## Pericentriolar material 1 protein (PCM1) in Homo sapiens [Q15154] (entries 1 to 230 of 923)

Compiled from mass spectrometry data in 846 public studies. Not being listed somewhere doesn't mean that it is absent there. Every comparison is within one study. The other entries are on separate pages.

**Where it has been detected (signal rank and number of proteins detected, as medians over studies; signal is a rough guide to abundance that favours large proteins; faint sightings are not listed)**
- testis	no. 110 of 5700 (1 study)
- embryoid bodies	no. 160 of 7200 (1 study)
- KBM-7 cells	no. 220 of 7500 (1 study)
- NCI-H929 cells	no. 270 of 8500 (1 study)
- RC-K8 cells	no. 280 of 7800 (1 study)
- THP-1 macrophages (Homo sapiens with Vaccinia virus)	no. 290 of 7200 (1 study)
- COR-L24 cells	no. 350 of 8500 (1 study)
- cultured breast cell line	no. 360 of 6900 (1 study)
- JJN-3 cells	no. 400 of 8400 (1 study)
- MEL202 R625G-DEG cells	no. 400 of 7900 (1 study)
- AsPC-1 cells	no. 380 of 6700 (1 study)
- LM2 cells	no. 460 of 7400 (1 study)
- A549 cells (Homo sapiens with Simian adenovirus Y25 with Severe acute respiratory syndrome coronavirus 2)	no. 450 of 6400 (1 study)
- MOLT-4 cells	no. 460 of 5600 (2 studies, 230 to 700)
- A549-hACE2 cells (Homo sapiens with Severe acute respiratory syndrome coronavirus 2)	no. 520 of 6700 (1 study)
- A549-hACE2 cells	no. 580 of 6700 (1 study)
- K029A cells	no. 600 of 6600 (1 study)
- fibroblasts (Homo sapiens with Murine respirovirus)	no. 640 of 7300 (1 study)
- naive pluripotent stem cells	no. 490 of 4300 (1 study)
- foreskin fibroblasts	no. 650 of 7200 (1 study)
- T-ALL cells	no. 670 of 7500 (1 study)
- fibroblasts (Homo sapiens with Human betaherpesvirus 5)	no. 640 of 6900 (1 study)
- D283 Med cells	no. 760 of 9600 (1 study)
- iPSC-derived retinal pigment epithelium	no. 690 of 7600 (1 study)
- giant cell tumor of bone cells	no. 670 of 7000 (1 study)
- OCI-Ly1 cells	no. 800 of 7900 (1 study)
- Ewing sarcoma xenograft tumors (Homo sapiens with Mus musculus)	no. 690 of 5600 (1 study)
- iPSC-derived neuronal cells	no. 830 of 7600 (1 study)
- 143B cells	no. 650 of 4500 (1 study)
- Flp-In T-REx 293 cells	no. 900 of 8300 (1 study)
- SIG-M5 cells	no. 760 of 5800 (1 study)
- THP-1 macrophages	no. 660 of 4000 (10 studies, middle half 450 to 870)
- ovarian clear cell carcinoma cells	no. 830 of 6100 (1 study)
- 1321N1 cells	no. 1100 of 11000 (1 study)
- Ewing sarcoma cells	no. 920 of 7300 (1 study)
- stem cell-derived cerebral organoids	no. 810 of 5600 (1 study)
- THP-1 cells (Homo sapiens with Semliki Forest virus)	no. 770 of 4900 (1 study)
- HFFF-TERT fibroblasts (Homo sapiens with Human betaherpesvirus 5)	no. 930 of 7000 (2 studies, 670 to 1200)
- 1BR3-hTERT cells	no. 960 of 7400 (1 study)
- renal proximal tubular epithelial cells (Homo sapiens with BK polyomavirus)	no. 980 of 7500 (1 study)
- NALM-6 cells	no. 1000 of 8100 (1 study)
- bone marrow mesenchymal stem cells	no. 970 of 7100 (1 study)
- RS4;11 cells	no. 900 of 5800 (1 study)
- HCCLM3 cells	no. 900 of 5800 (1 study)
- SK-MEL-28 cells	no. 1200 of 11000 (1 study)
- urothelial cells (Homo sapiens with BK polyomavirus)	no. 1000 of 7500 (1 study)
- LNCaP AI cells	no. 980 of 6700 (1 study)
- BT-549 cells	no. 930 of 5900 (4 studies, 180 to 2100)
- UT-7 cells	no. 930 of 5900 (1 study)
- fibroblasts (Homo sapiens with human cytomegalovirus)	no. 990 of 6600 (1 study)
- cancer cell lines	no. 1000 of 6900 (2 studies, 180 to 1900)
- HLE-B3 cells	no. 840 of 4600 (1 study)
- renal proximal tubular epithelial cells	no. 1100 of 7500 (1 study)
- urothelial cells	no. 1100 of 7500 (1 study)
- SEM cells	no. 1100 of 8100 (1 study)
- A-498 cells	no. 1100 of 7400 (1 study)
- Hep3B2.1-7 cells	no. 1000 of 6600 (1 study)
- SK-N-BE(2) cells (Homo sapiens with Human alphaherpesvirus 3)	no. 960 of 5600 (1 study)
- bone marrow plasma cells	no. 990 of 5900 (1 study)
- SNU-423 cells	no. 1000 of 6600 (1 study)
- neuroblastoma cells	no. 680 of 2700 (2 studies, 110 to 1200)
- MM6 cells	no. 1000 of 5900 (1 study)
- TEX cells	no. 1100 of 6800 (1 study)
- TIG-3 cells	no. 1100 of 6700 (1 study)
- OCI-AML2 cells	no. 1000 of 6100 (1 study)
- osteosarcoma cells	no. 1100 of 7100 (1 study)
- GSC456 glioblastoma stem cells	no. 1100 of 7000 (1 study)
- PL-21 cells	no. 1000 of 5700 (1 study)
- retinal pigment epithelium	no. 1100 of 7100 (1 study)
- U937 cells	no. 1000 of 5800 (5 studies, 340 to 2000)
- 451Lu cells	no. 860 of 4000 (1 study)
- HL-60 cells	no. 1000 of 5800 (2 studies, 670 to 1400)
- HFFF2 cells (Homo sapiens with Human betaherpesvirus 5)	no. 1100 of 6800 (1 study)
- EOL-1 cells	no. 1100 of 5900 (1 study)
- SNU-C5 cells (Homo sapiens with Escherichia coli)	no. 1300 of 9100 (1 study)
- KYSE-270 cells	no. 1300 of 8300 (1 study)
- SNU-C5 cells	no. 1300 of 8000 (1 study)
- BT-20 cells	no. 1300 of 8100 (1 study)
- Kasumi-1 cells	no. 1000 of 5000 (2 studies, 740 to 1300)
- Mono-Mac-6 cells	no. 1100 of 6000 (1 study)
- LS180 cells	no. 1500 of 11000 (1 study)
- PSN1 cells	no. 1400 of 8900 (1 study)
- MOLM-13 cells	no. 1300 of 7600 (2 studies, 1100 to 1500)
- hESC-derived organoids	no. 1300 of 7200 (1 study)
- SW1990 cells	no. 1300 of 7000 (1 study)
- MD55A3 cells	no. 1300 of 7700 (1 study)
- osteoblasts	no. 1300 of 7100 (1 study)
- pericytes (Homo sapiens with Severe acute respiratory syndrome coronavirus 2)	no. 1300 of 6500 (1 study)
- iPSC-derived neural cells	no. 1400 of 8300 (1 study)
- SET-2 cells	no. 1200 of 5900 (1 study)
- exocrine pancreas parenchyma	no. 1200 of 5900 (1 study)
- pericytes (Homo sapiens with Human immunodeficiency virus 1 with Severe acute respiratory syndrome coronavirus 2)	no. 1300 of 6500 (1 study)
- OCI-AML5 cells	no. 1200 of 5900 (1 study)
- RD cells (Homo sapiens with Enterovirus A71)	no. 830 of 2600 (1 study)
- NB1 cells	no. 1500 of 8300 (2 studies, 460 to 2500)
- 293T cells	no. 1400 of 7600 (1 study)
- tumor	no. 1300 of 6200 (1 study)
- Ishikawa cells	no. 1200 of 5400 (2 studies, 900 to 1500)
- ALL-SIL cells	no. 960 of 3300 (1 study)
- SD-1 cells	no. 1300 of 5700 (1 study)
- 293T cells (Homo sapiens with Severe acute respiratory syndrome coronavirus 2)	no. 1500 of 7600 (1 study)
- T-REx-293 cells	no. 1400 of 7100 (2 studies, 430 to 2400)
- OCI cells	no. 900 of 2900 (1 study)
- NCI-H1568 cells	no. 1400 of 7200 (1 study)
- ARPE-19 cells	no. 1500 of 8300 (1 study)
- HaCaT cells (Homo sapiens with Human alphaherpesvirus 1)	no. 1300 of 5800 (1 study)
- NLF cells	no. 1000 of 3600 (1 study)
- PLB-985 cells	no. 1300 of 5900 (1 study)
- fibroblasts	no. 1500 of 7000 (4 studies, 700 to 4200)
- ME-1 cells	no. 1300 of 5800 (1 study)
- embryonic stem cells	no. 1500 of 7100 (6 studies, 680 to 3400)
- KARPAS-45 cells	no. 1000 of 3400 (1 study)
- P12-ICHIKAWA cells	no. 1000 of 3300 (1 study)
- mesenchymal stem cells	no. 1500 of 6900 (2 studies, 1000 to 1900)
- SCC13 cells	no. 1200 of 4400 (1 study)
- A2780 cells	no. 1400 of 6100 (4 studies, 550 to 1900)
- KM12L4a cells	no. 1400 of 5600 (1 study)
- H9 embryonic stem cells	no. 1200 of 4600 (1 study)
- RKO cells	no. 1400 of 5900 (7 studies, 200 to 3300)
- CCRF-CEM cells	no. 1100 of 3600 (1 study)
- A549 cells (Homo sapiens with Influenza A virus)	no. 1600 of 7100 (4 studies, 1500 to 1600)
- HEL92.1.7 cells	no. 1400 of 5800 (1 study)
- nasal epithelium ALI culture	no. 1200 of 4300 (1 study)
- THP-1 cells	no. 1300 of 4400 (20 studies, middle half 940 to 2000)
- ML-2 cells	no. 1400 of 5800 (1 study)
- Flp-In 293 cells	no. 1700 of 7700 (1 study)
- OVCAR-8 cells	no. 1500 of 6300 (2 studies, 920 to 2200)
- SW480 cells	no. 1600 of 6500 (7 studies, 710 to 2700)
- IMR-32 cells	no. 1100 of 3200 (1 study)
- induced pluripotent stem cells	no. 1700 of 7200 (19 studies, middle half 1400 to 2100)
- NBL-S cells	no. 1200 of 3900 (1 study)
- honeycomb cyst airway	no. 1200 of 3500 (1 study)
- MCF7 and T47D cells	no. 1700 of 7400 (1 study)
- Huh7 cells	no. 1700 of 7400 (9 studies, middle half 1500 to 3000)
- A549 cells (Homo sapiens with Influenza B virus)	no. 1500 of 5300 (1 study)
- WM239A cells	no. 1700 of 7200 (1 study)
- PEER cells	no. 1200 of 3400 (1 study)
- K562 cells	no. 1600 of 6100 (21 studies, middle half 1400 to 2000)
- glioma stem cells	no. 1500 of 5300 (2 studies, 1300 to 1700)
- EA.hy926 cells	no. 1800 of 7900 (2 studies, 1500 to 2100)
- SK-N-SH cells (Homo sapiens with Severe acute respiratory syndrome coronavirus 2)	no. 1400 of 4600 (1 study)
- H4 cells	no. 1500 of 5100 (1 study)
- C-28/I2 cells	no. 1300 of 3800 (1 study)
- MDA-MB-468 cells	no. 1600 of 6200 (4 studies, 1500 to 1900)
- JeKo-1 cells	no. 1600 of 5500 (1 study)
- Huh7 cells (Homo sapiens with SARS coronavirus)	no. 1700 of 6500 (1 study)
- nasal epithelium ALI culture (Homo sapiens with Severe acute respiratory syndrome coronavirus 2)	no. 1400 of 4300 (1 study)
- Merkel cell carcinoma xenograft tumor (Homo sapiens with Mus musculus)	no. 2200 of 11000 (1 study)
- A549 cells (Homo sapiens with Severe acute respiratory syndrome coronavirus 2)	no. 1400 of 4500 (3 studies, 1200 to 1700)
- LS1034 cells	no. 1900 of 7900 (1 study)
- hTERT RPE-1 cells	no. 1900 of 7800 (2 studies, 830 to 2900)
- HFFF-TERT fibroblasts (Homo sapiens with Vaccinia virus)	no. 1800 of 6900 (2 studies, 1100 to 2400)
- cultured cancer cells	no. 2000 of 8300 (1 study)
- A549 cells	no. 1700 of 6500 (23 studies, middle half 1300 to 2300)
- pancreatic stroma	no. 1600 of 5300 (1 study)
- lung microvascular endothelial cells	no. 1500 of 4600 (1 study)
- TT cells	no. 2000 of 8100 (1 study)
- mesangial cells	no. 1800 of 6800 (1 study)
- SU.86.86 cells	no. 1900 of 7900 (1 study)
- gastric cancer cell lines	no. 1900 of 7500 (1 study)
- pericytes	no. 1800 of 6500 (1 study)
- MOLT-16 cells	no. 1300 of 3400 (1 study)
- U1 cells (Homo sapiens with Human immunodeficiency virus 1)	no. 1800 of 6400 (1 study)
- MV4-11 cells	no. 1800 of 6700 (5 studies, 980 to 2700)
- NT2-D1 cells	no. 1500 of 4800 (1 study)
- OCI-AML3 cells	no. 1600 of 5100 (2 studies, 900 to 2300)
- small airway	no. 1100 of 2600 (1 study)
- iPSC-derived midbrain progenitor cells	no. 1800 of 6700 (1 study)
- HFFF-TERT fibroblasts	no. 1900 of 6900 (2 studies, 1100 to 2600)
- NB4 cells	no. 1600 of 4900 (2 studies, 1000 to 2100)
- OV81.2 cells	no. 1900 of 7200 (1 study)
- OE33 cells	no. 1700 of 5500 (1 study)
- Jurkat cells	no. 1800 of 5900 (18 studies, middle half 1100 to 2100)
- kidney tubular epithelial cells	no. 2200 of 9200 (1 study)
- GAMG cells	no. 1900 of 7000 (2 studies, 1400 to 2500)
- SKOV3-IP1 cells	no. 1800 of 6300 (1 study)
- KG-1a cells	no. 1800 of 6000 (1 study)
- KMS-34 cells	no. 1600 of 4700 (1 study)
- soleus muscle	no. 1800 of 5800 (1 study)
- RD cells	no. 2000 of 7700 (2 studies, 1800 to 2300)
- Huh7 cells (Homo sapiens with MERS coronavirus)	no. 1900 of 6900 (1 study)
- HEK293 cells	no. 1900 of 6400 (41 studies, middle half 1100 to 3000)
- SU-DIPGXIII cells	no. 1200 of 2600 (1 study)
- HCT-15 cells	no. 1800 of 5900 (2 studies, 1200 to 2400)
- HFFF2 cells	no. 1900 of 6700 (1 study)
- HBEC3-KT cells	no. 1600 of 4600 (1 study)
- CD34+ hematopoietic stem/progenitor cells	no. 2000 of 7000 (1 study)
- LOUCY cells	no. 1400 of 3600 (1 study)
- T2 cells	no. 1600 of 4700 (1 study)
- HaCaT cells	no. 2000 of 7100 (4 studies, 1000 to 3000)
- U-87 MG cells	no. 2000 of 7400 (3 studies, 1800 to 3100)
- A549 cells (Homo sapiens with Human adenovirus C serotype 5)	no. 1800 of 5600 (1 study)
- A673 cells	no. 1800 of 5900 (2 studies, 600 to 3100)
- Huh7 cells (Homo sapiens with Severe acute respiratory syndrome coronavirus 2)	no. 1800 of 5900 (2 studies, 1400 to 2300)
- MRC-5 cells	no. 1900 of 5900 (1 study)
- ABC-1 cells	no. 1400 of 3300 (1 study)
- HPB-ALL cells	no. 1400 of 3200 (1 study)
- 22Rv1 cells	no. 1700 of 5200 (7 studies, 1200 to 3700)
- prostate tumor orthograft (Homo sapiens with Mus musculus)	no. 1300 of 3000 (1 study)
- N/TERT-1 keratinocytes	no. 2000 of 6900 (1 study)
- SW48 cells	no. 1400 of 3400 (1 study)
- HAP1 cells	no. 2000 of 7100 (10 studies, middle half 820 to 2800)
- BeWo b30 cells	no. 1600 of 4000 (1 study)
- OMM2.5 cells	no. 1400 of 3400 (1 study)
- MRC-5 cells (Homo sapiens with Simian adenovirus Y25 with Severe acute respiratory syndrome coronavirus 2)	no. 1900 of 5900 (1 study)
- mature monocyte-derived dendritic cells (Homo sapiens with human herpesvirus 1)	no. 1500 of 3800 (1 study)
- OVCAR-3 cells	no. 2300 of 8700 (2 studies, 2000 to 2700)
- esophagus	no. 1600 of 3900 (2 studies, 1200 to 2000)
- SUP-T1 cells	no. 1400 of 3100 (1 study)
- MM.1S cells	no. 1900 of 5600 (6 studies, 390 to 2500)
- MDA-MB-231-LM2 cells	no. 1900 of 5600 (1 study)
- Mast97 cells	no. 2400 of 8700 (1 study)
- HT-1080 cells	no. 2000 of 6200 (4 studies, 940 to 2600)
- HSMM-C3 cells	no. 1600 of 4100 (1 study)
- UM-UC-3 cells	no. 1600 of 4100 (2 studies, 1500 to 1800)
- T47D cells	no. 1900 of 5700 (4 studies, 1500 to 3500)
- midbrain organoids	no. 2000 of 6300 (1 study)
- KG-1 cells	no. 2000 of 6000 (1 study)
- CHP-212 cells	no. 1100 of 1900 (1 study)
- KM12 cells	no. 1900 of 5500 (2 studies, 1300 to 2500)
- HepAD38 cells	no. 1700 of 4400 (1 study)
- neural progenitor cells	no. 2200 of 7300 (3 studies, 2100 to 3400)
- skin-derived mast cells	no. 1700 of 4100 (1 study)
- ovarian tumor	no. 2300 of 7300 (3 studies, 1800 to 3500)
- HCT116 cells	no. 2000 of 5700 (28 studies, middle half 1500 to 2400)
- bone marrow mesenchymal progenitor cells	no. 1600 of 3500 (1 study)
- HEK293 Flp-In cells	no. 2400 of 8400 (1 study)
- SK-MEL-2 cells	no. 2200 of 6600 (1 study)
- SW480 and SW620 cells	no. 1600 of 3700 (1 study)
- RH36 cells	no. 1700 of 4300 (1 study)